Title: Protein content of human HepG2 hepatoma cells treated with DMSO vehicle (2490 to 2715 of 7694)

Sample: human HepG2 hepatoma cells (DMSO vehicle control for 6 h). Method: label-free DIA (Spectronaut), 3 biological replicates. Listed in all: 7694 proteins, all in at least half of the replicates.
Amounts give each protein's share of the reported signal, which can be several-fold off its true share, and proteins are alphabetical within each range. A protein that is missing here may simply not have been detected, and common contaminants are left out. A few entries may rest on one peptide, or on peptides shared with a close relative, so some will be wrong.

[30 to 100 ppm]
AASDHPPT (L-aminoadipate-semialdehyde dehydrogenase-phosphopantetheinyl transferase); AGPAT3 (1-acyl-sn-glycerol-3-phosphate acyltransferase gamma); AHCTF1 (Protein ELYS); AKAP8L (A-kinase anchor protein 8-like); ALKBH4 (Alpha-ketoglutarate-dependent dioxygenase alkB homolog 4); ANAPC1 (Anaphase-promoting complex subunit 1); ARFGEF2 (Brefeldin A-inhibited guanine nucleotide-exchange protein 2); ARID1B (AT-rich interactive domain-containing protein 1B); ARSL (Arylsulfatase L); ASF1B (Histone chaperone ASF1B); ATAD3B (ATPase family AAA domain-containing protein 3B).
ATP2B4 (Plasma membrane calcium-transporting ATPase 4); ATP6V0C (V-type proton ATPase 16 kDa proteolipid subunit c); ATP6V1C1 (V-type proton ATPase subunit C 1); BANF1 (Barrier-to-autointegration factor); BUD13 (BUD13 homolog); CAB39 (Calcium-binding protein 39); CAP2 (Adenylyl cyclase-associated protein 2); CCDC25 (Coiled-coil domain-containing protein 25); CDC34 (Ubiquitin-conjugating enzyme E2 R1); CHKA (Choline kinase alpha); CHMP6 (Charged multivesicular body protein 6).
CHTOP (Chromatin target of PRMT1 protein); CLASRP (CLK4-associating serine/arginine rich protein); CNNM3 (Metal transporter CNNM3); CNOT3 (CCR4-NOT transcription complex subunit 3); COL18A1 (Collagen alpha-1(XVIII) chain); COPS5 (COP9 signalosome complex subunit 5); COPS7B (COP9 signalosome complex subunit 7b); COX7A2L (Cytochrome c oxidase subunit 7A2-like, mitochondrial); COX7C (Cytochrome c oxidase subunit 7C, mitochondrial); CPS1 (Carbamoyl-phosphate synthase [ammonia], mitochondrial); CPT2 (Carnitine O-palmitoyltransferase 2, mitochondrial).
CTSH (Pro-cathepsin H); CTSL (Procathepsin L); CUL2 (Cullin-2); CUL7 (Cullin-7); CYB5R1 (NADH-cytochrome b5 reductase 1); CYP11B2 (Cytochrome P450 11B2, mitochondrial); DCAF11 (DDB1- and CUL4-associated factor 11); DCAF7 (DDB1- and CUL4-associated factor 7); DDX28 (Probable ATP-dependent RNA helicase DDX28); DDX39A (ATP-dependent RNA helicase DDX39A); DLGAP4 (Disks large-associated protein 4).
DNAAF5 (Dynein axonemal assembly factor 5); EFHD2 (EF-hand domain-containing protein D2); EHBP1 (EH domain-binding protein 1); EIF2B2 (Translation initiation factor eIF2B subunit beta); ELP3 (Elongator complex protein 3); ENTPD5 (Nucleoside diphosphate phosphatase ENTPD5); EPHX2 (Bifunctional epoxide hydrolase 2); ESPN (Espin); EXOSC7 (Exosome complex component RRP42); FAM133B (Protein FAM133B); FAM3C (Protein FAM3C).
FAM98A (Protein FAM98A); FAT1 (Protocadherin Fat 1); FER (Tyrosine-protein kinase Fer); FNTA (Protein farnesyltransferase/geranylgeranyltransferase type-1 subunit alpha); FRG1 (Protein FRG1); FUCA2 (Plasma alpha-L-fucosidase); GALNT1 (Polypeptide N-acetylgalactosaminyltransferase 1); GATD1 (Glutamine amidotransferase-like class 1 domain-containing protein 1); GBE1 (1,4-alpha-glucan-branching enzyme); GBF1 (Golgi-specific brefeldin A-resistance guanine nucleotide exchange factor 1); GCC1 (GRIP and coiled-coil domain-containing protein 1).
GGT1 (Glutathione hydrolase 1 proenzyme); GLYR1 (Cytokine-like nuclear factor N-PAC); GOLGB1 (Golgin subfamily B member 1); GSTA2 (Glutathione S-transferase A2); HDAC6 (Protein deacetylase HDAC6); HECTD1 (E3 ubiquitin-protein ligase HECTD1); HELLS (Lymphoid-specific helicase); HELZ (Probable helicase with zinc finger domain); HK3 (Hexokinase-3); HLA-B (HLA class I histocompatibility antigen, B alpha chain); INPP5F (Phosphatidylinositide phosphatase SAC2).
ITGA6 (Integrin alpha-6); KDM3B (Lysine-specific demethylase 3B); KIF13B (Kinesin-like protein KIF13B); LAS1L (Ribosomal biogenesis protein LAS1L); LIMS1 (LIM and senescent cell antigen-like-containing domain protein 1); LSM14B (Protein LSM14 homolog B); MACF1 (Microtubule-actin cross-linking factor 1, isoforms 1/2/3/4/5); MAP2K4 (Dual specificity mitogen-activated protein kinase kinase 4); MAP2K6 (Dual specificity mitogen-activated protein kinase kinase 6); MCMBP (Mini-chromosome maintenance complex-binding protein); MMAB (Corrinoid adenosyltransferase MMAB).
MMS19 (MMS19 nucleotide excision repair protein homolog); MORF4L2 (Mortality factor 4-like protein 2); MRI1 (Methylthioribose-1-phosphate isomerase); MRPS26 (Small ribosomal subunit protein mS26); MTA1 (Metastasis-associated protein MTA1); MTARC1 (Mitochondrial amidoxime-reducing component 1); MYD88 (Myeloid differentiation primary response protein MyD88); MYO1C (Unconventional myosin-Ic); MYO1E (Unconventional myosin-Ie); MYO5B (Unconventional myosin-Vb); NCBP3 (Nuclear cap-binding protein subunit 3).
NDRG3 (Protein NDRG3); NDUFAF3 (NADH dehydrogenase [ubiquinone] 1 alpha subcomplex assembly factor 3); NDUFS8 (NADH dehydrogenase [ubiquinone] iron-sulfur protein 8, mitochondrial); NFKB1 (Nuclear factor NF-kappa-B p105 subunit); NIBAN2 (Protein Niban 2); NKX6-3/NKX6-1/NKX6-2 (Homeobox protein Nkx-6.3); NOL6 (Nucleolar protein 6); NOP16 (Nucleolar protein 16); NPC1 (NPC intracellular cholesterol transporter 1); NUDCD1 (NudC domain-containing protein 1); NUDT3 (Diphosphoinositol polyphosphate phosphohydrolase 1).
NUP133 (Nuclear pore complex protein Nup133); NUP37 (Nucleoporin Nup37); NUP54 (Nucleoporin p54); OCRL (Inositol polyphosphate 5-phosphatase OCRL); PARN (Poly(A)-specific ribonuclease PARN); PBK (Lymphokine-activated killer T-cell-originated protein kinase); PCTP (Phosphatidylcholine transfer protein); PDLIM7 (PDZ and LIM domain protein 7); PDS5B (Sister chromatid cohesion protein PDS5 homolog B); PEX3 (Peroxisomal biogenesis factor 3); PFKFB4 (6-phosphofructo-2-kinase/fructose-2,6-bisphosphatase 4).
PIGK (GPI-anchor transamidase); PIGT (GPI-anchor transamidase component PIGT); PITHD1 (PITH domain-containing protein 1); PLBD2 (Putative phospholipase B-like 2); PLK1 (Serine/threonine-protein kinase PLK1); PLRG1 (Pleiotropic regulator 1); PLS1 (Plastin-1); PM20D2 (Xaa-Arg dipeptidase); POLR2A (DNA-directed RNA polymerase II subunit RPB1); POLR2H (DNA-directed RNA polymerases I, II, and III subunit RPABC3); PPFIBP1 (Liprin-beta-1).
PPP1R8 (Nuclear inhibitor of protein phosphatase 1); PPP2R1B (Serine/threonine-protein phosphatase 2A 65 kDa regulatory subunit A beta isoform); PPP3CA (Protein phosphatase 3 catalytic subunit alpha); PPP3CB (Serine/threonine-protein phosphatase 2B catalytic subunit beta isoform); PRKCA (Protein kinase C alpha type); PRPSAP2 (Phosphoribosyl pyrophosphate synthase-associated protein 2); PTGES2 (Prostaglandin E synthase 2); PTRHD1 (Putative peptidyl-tRNA hydrolase PTRHD1); PUM1 (Pumilio homolog 1); RAB6C (Ras-related protein Rab-6C); RAB9A (Ras-related protein Rab-9A).
RABEPK (Rab9 effector protein with kelch motifs); RABGGTB (Geranylgeranyl transferase type-2 subunit beta); RBM22 (Pre-mRNA-splicing factor RBM22); RBM26 (RNA-binding protein 26); RBM27 (RNA-binding protein 27); RBM33 (RNA-binding protein 33); RBX1 (E3 ubiquitin-protein ligase RBX1); RDH13 (Retinol dehydrogenase 13); RDH14 (Retinol dehydrogenase 14); RETSAT (All-trans-retinol 13,14-reductase); RHOT2 (Mitochondrial Rho GTPase 2).
RMDN1 (Regulator of microtubule dynamics protein 1); RMDN3 (Regulator of microtubule dynamics protein 3); RPRD1A (Regulation of nuclear pre-mRNA domain-containing protein 1A); RRP1 (Ribosomal RNA processing protein 1 homolog A); RSRC2 (Arginine/serine-rich coiled-coil protein 2); RTCA (RNA 3'-terminal phosphate cyclase); RTN3 (Reticulon-3); S100P (Protein S100-P); SBF1 (Myotubularin-related protein 5); SCRIB (Protein scribble homolog); SCRN1 (Secernin-1).
SDCBP (Syntenin-1); SEH1L (Nucleoporin SEH1); SEL1L (Protein sel-1 homolog 1); SEPTIN8 (Septin-8); SLC12A4 (Solute carrier family 12 member 4); SLC25A22 (Mitochondrial glutamate carrier 1); SLC2A2 (Solute carrier family 2, facilitated glucose transporter member 2); SLC31A1 (High affinity copper uptake protein 1); SLC38A3 (Sodium-coupled neutral amino acid transporter 3); SLC39A4 (Zinc transporter ZIP4); SLX9 (Ribosome biogenesis protein SLX9 homolog).
SMAD2 (Mothers against decapentaplegic homolog 2); SMARCD2 (SWI/SNF-related matrix-associated actin-dependent regulator of chromatin subfamily D member 2); SMIM20 (Small integral membrane protein 20); SNRNP27 (U4/U6.U5 small nuclear ribonucleoprotein 27 kDa protein); SOAT1 (Sterol O-acyltransferase 1); SORBS1 (Sorbin and SH3 domain-containing protein 1); SORBS2 (Sorbin and SH3 domain-containing protein 2); SOX9 (Transcription factor SOX-9); STK17A (Serine/threonine-protein kinase 17A); STUB1 (E3 ubiquitin-protein ligase CHIP); STX5 (Syntaxin-5).
STXBP3 (Syntaxin-binding protein 3); STXBP6 (Syntaxin-binding protein 6); SUGP2 (SURP and G-patch domain-containing protein 2); SUPT6H (Transcription elongation factor SPT6); SYNJ2BP (Synaptojanin-2-binding protein); TACC2 (Transforming acidic coiled-coil-containing protein 2); TACO1 (Translational activator of cytochrome c oxidase 1); TAF3 (Transcription initiation factor TFIID subunit 3); TBCD (Tubulin-specific chaperone D); TGFBR3 (Transforming growth factor beta receptor type 3); TGOLN2 (Trans-Golgi network integral membrane protein 2).
THOC3 (THO complex subunit 3); TIPRL (TIP41-like protein); TJP1 (Tight junction protein 1); TLN2 (Talin-2); TMEM205 (Transmembrane protein 205); TMEM230 (Transmembrane protein 230); TNS3 (Tensin-3); TPX2 (Targeting protein for Xklp2); TRAPPC4 (Trafficking protein particle complex subunit 4); TRIP10 (Cdc42-interacting protein 4); TRNT1 (CCA tRNA nucleotidyltransferase 1, mitochondrial).
TRPM6 (Transient receptor potential cation channel subfamily M member 6); TSG101 (Tumor susceptibility gene 101 protein); TUBB8 (Tubulin beta-8 chain); TXNRD2 (Thioredoxin reductase 2, mitochondrial); UCK2 (Uridine-cytidine kinase 2); UQCC1 (Ubiquinol-cytochrome c reductase complex assembly factor 1); USP4 (Ubiquitin carboxyl-terminal hydrolase 4); UTP18 (U3 small nucleolar RNA-associated protein 18 homolog); VPS26B (Vacuolar protein sorting-associated protein 26B); VPS51 (Vacuolar protein sorting-associated protein 51 homolog); WDR43 (WD repeat-containing protein 43).
YIPF4 (Protein YIPF4); YIPF6 (Protein YIPF6); YKT6 (Synaptobrevin homolog YKT6); ZC3H11A (Zinc finger CCCH domain-containing protein 11A); ZC3H13 (Zinc finger CCCH domain-containing protein 13); ZNF706 (Zinc finger protein 706).